**Mus musculus Q61667 (Histone H4)**

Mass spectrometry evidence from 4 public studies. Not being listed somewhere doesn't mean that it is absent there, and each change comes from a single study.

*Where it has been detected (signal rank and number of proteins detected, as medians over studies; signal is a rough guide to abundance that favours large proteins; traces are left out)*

tendon; no. 61 of 2300 (1 study)
posterior presomitic mesoderm; no. 2500 of 7800 (1 study)
anterior presomitic mesoderm; no. 3100 of 7800 (1 study)
somites; no. 3800 of 7800 (1 study)
fibroblasts; no. 5200 of 7900 (1 study)

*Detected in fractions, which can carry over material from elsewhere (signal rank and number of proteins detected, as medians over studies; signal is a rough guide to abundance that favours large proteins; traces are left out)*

forebrain excitatory neurons, nucleus; no. 33 of 2100 (1 study)